Claudin-11 (Cldn11), Rattus norvegicus

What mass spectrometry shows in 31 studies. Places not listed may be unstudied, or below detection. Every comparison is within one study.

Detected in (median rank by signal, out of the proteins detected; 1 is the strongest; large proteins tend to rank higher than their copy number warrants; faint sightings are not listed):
  cerebral cortex — rank 66 of 3900 (1 study)
  spinal cord — rank 94 of 5500 (4 studies, 67 to 130)
  nucleus accumbens — rank 370 of 5900 (2 studies, 110 to 630)
  trigeminal ganglion — rank 470 of 4800 (1 study)
  brain — rank 400 of 3400 (6 studies, 120 to 1600)
  lateral septum — rank 510 of 3800 (1 study)
  medial prefrontal cortex — rank 570 of 4500 (1 study)
  hippocampus — rank 580 of 4400 (9 studies, middle half 370 to 950)
  spinal dorsal horn — rank 390 of 1700 (1 study)
  neocortex — rank 680 of 3300 (1 study)
  frontal cortex — rank 1500 of 5800 (2 studies, 1300 to 1800)
  oligodendrocyte precursor cells — rank 1700 of 3400 (1 study)
  medial amygdala — rank 2500 of 4500 (1 study)
  neurointermediate lobe of pituitary — rank 4100 of 7000 (1 study)

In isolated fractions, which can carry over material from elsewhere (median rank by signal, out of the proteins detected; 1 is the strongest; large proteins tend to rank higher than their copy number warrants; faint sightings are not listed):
  striatum, membranes — rank 650 of 2400 (1 study)

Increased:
  cryoapplication spinal cord injury site vs intact (15 h) [spinal cord of adult Sprague-Dawley rats]: 1.7-fold (n=2)

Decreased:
  NHE6 knockout vs wild type [hippocampus of 8.5-month-old male rats]: 3.4-fold (n=7)

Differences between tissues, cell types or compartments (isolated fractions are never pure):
  synaptic vesicle fraction vs synaptosome fraction [Rattus norvegicus brain]: 5.1-fold lower (n=3)
  brain vs liver [Rattus norvegicus]: quantified only in brain (n=3)